## Klf3 (Krueppel-like factor 3), Mus musculus

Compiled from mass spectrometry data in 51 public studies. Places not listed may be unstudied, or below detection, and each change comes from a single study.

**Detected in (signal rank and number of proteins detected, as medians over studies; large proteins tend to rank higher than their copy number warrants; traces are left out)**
pancreatic cancer cells: no. 2500 of 7100 (1 study)
hepatoma cells: no. 2800 of 8600 (1 study)
bone marrow inflammatory monocytes: no. 2800 of 6700 (1 study)
embryonic stem cells: no. 2900 of 5600 (7 studies, 2600 to 5400)
microglia: no. 3300 of 7000 (3 studies, 2500 to 6000)
naive CD4+ T cells: no. 2500 of 3800 (1 study)
CD8+ T cells: no. 3600 of 7400 (2 studies, 3400 to 3700)
stomach: no. 3600 of 7100 (1 study)
astrocytes: no. 3400 of 6200 (1 study)
CD4+ T cells: no. 3800 of 7200 (2 studies, 3200 to 4300)
femur: no. 3700 of 6200 (1 study)
paw skin: no. 3900 of 6900 (2 studies, 3500 to 4300)
pluripotent stem cells: no. 4000 of 7000 (1 study)
colon epithelium (Mus musculus with Citrobacter rodentium): no. 3800 of 6300 (1 study)
colon epithelial cells: no. 4100 of 7300 (2 studies, 3400 to 4700)
pelvis: no. 4200 of 6100 (1 study)
spleen: no. 4900 of 8300 (2 studies, 4600 to 5200)
glomeruli: no. 5400 of 9700 (1 study)
thymus: no. 5000 of 8000 (1 study)
lung: no. 6200 of 9100 (2 studies, 5800 to 6600)

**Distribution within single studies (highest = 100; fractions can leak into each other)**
stomach 100, large intestine 26, liver 20, small intestine 20

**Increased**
day 3 vs day 0 of reprogramming, CYLD-deficient — mouse embryonic fibroblasts and early iPSC colonies during reprogramming with Yamanaka factors — 1.7-fold (n=3)
XO vs XX wild type — female 1.8 XX mouse embryonic stem cells — 1.8-fold (n=6)
Ctu1 knockout vs control, both with 50 nM rapamycin — mouse EPP2 pancreatic cancer cells with doxycycline-induced Cas9 — 1.5-fold (n=5)
Slc6a6 (TauT) knockout vs wild type — Lin-negative leukemia stem cells sorted from spleens of leukemic mice — 2.9-fold (n=5)
osmotic stress (sucrose 450 mosm/L, 24 h) vs control medium, both mock transfected — mouse embryonic fibroblast (MEF) cells — 4-fold (n=5)
osmotic stress (sucrose 450 mosm/L, 24 h) vs control medium, both Bpgm knockdown — mouse embryonic fibroblast (MEF) cells — 2.6-fold (n=5)
zileuton vs vehicle gel, both with imiquimod — back skin of adult mice — 1.9-fold (n=6)
anti-IL-17RA antibody vs vehicle gel, both with imiquimod — back skin of adult mice — 1.7-fold (n=6)
fluvastatin pre-treatment vs none, both LPS + IL-4 in normal medium — splenic B cells from adult C57BL/6J mice — 2.2-fold (n=4)

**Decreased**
activated vs naive — primary B cells from mouse lymph nodes — quantified only in Naive (n=3)
TLR9 ligand added vs none, in wild-type B cells stimulated with anti-IgM and anti-CD40 — splenic CD23+ B cells from mice, purified and stimulated in vitro — 1.6-fold (n=4)
TLR9 ligand added vs none, in Rock1 knockout B cells stimulated with anti-IgM and anti-CD40 — splenic CD23+ B cells from mice, purified and stimulated in vitro — 1.5-fold (n=4)
CD3/CD28 activation for 48 h vs non-stimulated, empty vector — primary CD4+ T cells from mice transduced with an empty vector — quantified only in Control unstimulated (n=4)
CD3/CD28 stimulation for 48 h vs not stimulated, Foxk1 knockout — CD8+ T cells from wild-type mice — quantified only in KO unstimulated (n=4)
Lrrc58 siRNA B vs scramble siRNA — primary hepatocytes isolated from mouse liver, cultured — 1.5-fold (n=5)
24 h 2D culture of primary hepatocytes vs whole liver — primary hepatocytes isolated from liver of adult male C57BL/6NTac mice and 2D-cultured vs liver of adult male C57BL/6NTac mice — 2.4-fold (n=8)
imiquimod with vehicle gel vs vehicle gel only — back skin of adult mice — 1.7-fold (n=6)
4 weeks vs 1 week of age — spleen of C57BL/6J mice — 1.5-fold (n=10)

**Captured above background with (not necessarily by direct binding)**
Klf2 pull-down vs control pull-down — nuclear extracts of mouse embryonic stem cells incubated with beads — quantified only in Klf2 pull-down (n=2, technical repeats)
PSD95 intrabody-TurboID vs control TurboID, wild-type mice, 6 months — biotinylated proteins captured from hippocampal CA1 pyramidal neurons of mice — 2.6-fold (n=4)

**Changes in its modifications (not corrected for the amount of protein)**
S110 phosphorylation (Q60980): HBSS starvation (1 h) vs fed DMEM, in ULK1-re-expressing cells — ULK1/ULK2 double knockout mouse embryonic fibroblasts — 1.6-fold lower (n=5)
S249 phosphorylation (Q60980): HBSS starvation (1 h) vs fed DMEM, in ULK1-re-expressing cells — ULK1/ULK2 double knockout mouse embryonic fibroblasts — 1.8-fold lower (n=5)
S249 phosphorylation (Q60980): 72 h of epiblast-like cell induction vs untreated — mouse embryonic stem cells (E14TG2a) differentiated towards epiblast-like cells — 3.6-fold lower (n=4)
S249 phosphorylation (Q60980): long-acting glucagon analogue vs vehicle, chow diet — liver of mice — 1.6-fold higher (n=4)
S249 phosphorylation (Q60980): Fgfr2 lacking exon 18 overexpression vs GFP — mouse NMuMG mammary epithelial cells stably expressing the indicated construct — 1.5-fold lower (n=4)
S71 phosphorylation (Q60980): dexamethasone vs untreated, both unstimulated — mouse 3T3-L1 adipocytes differentiated in culture — 1.6-fold higher (n=4)
S71 phosphorylation (Q60980): 24 h of epiblast-like cell induction vs untreated — mouse embryonic stem cells (E14TG2a) differentiated towards epiblast-like cells — 2.3-fold lower (n=4)
S71 phosphorylation (Q60980): 72 h of epiblast-like cell induction vs untreated — mouse embryonic stem cells (E14TG2a) differentiated towards epiblast-like cells — 2-fold lower (n=4)
S71 phosphorylation (Q60980): long-acting glucagon analogue vs vehicle, chow diet — liver of mice — 1.6-fold higher (n=4)
S71 phosphorylation (Q60980): day 3 vs day 1 after plating, wild-type Erk1 — mouse NIH3T3 cell clones stably expressing human Erk1 — 2.2-fold higher (n=3)
S78 phosphorylation (Q60980): HBSS starvation (1 h) vs fed DMEM, in ULK1-re-expressing cells — ULK1/ULK2 double knockout mouse embryonic fibroblasts — 2-fold lower (n=5)
S78 phosphorylation (Q60980): 24 h of epiblast-like cell induction vs untreated — mouse embryonic stem cells (E14TG2a) differentiated towards epiblast-like cells — 2.3-fold lower (n=4)
S78 phosphorylation (Q60980): 72 h of epiblast-like cell induction vs untreated — mouse embryonic stem cells (E14TG2a) differentiated towards epiblast-like cells — 2.2-fold lower (n=4)
S78 phosphorylation (Q60980): Fgfr2 lacking exon 18 overexpression vs GFP — mouse NMuMG mammary epithelial cells stably expressing the indicated construct — 1.5-fold lower (n=4)
S91 phosphorylation (Q60980): dexamethasone vs untreated, both unstimulated — mouse 3T3-L1 adipocytes differentiated in culture — 1.9-fold higher (n=4)
S91 phosphorylation (Q60980): HBSS starvation (1 h) vs fed DMEM, in ULK1-re-expressing cells — ULK1/ULK2 double knockout mouse embryonic fibroblasts — 1.6-fold lower (n=5)
S95 phosphorylation (Q60980): insulin (100 nM, 10 min) vs no insulin, in dexamethasone-treated cells — mouse 3T3-L1 adipocytes differentiated in culture — 2.6-fold lower (n=4)
S99 phosphorylation (Q60980): 32 °C vs 37 °C, both in 350 mOsm/l medium — quiescent primary lung fibroblasts from mice, grown to confluence in culture — 1.3-fold higher (n=2)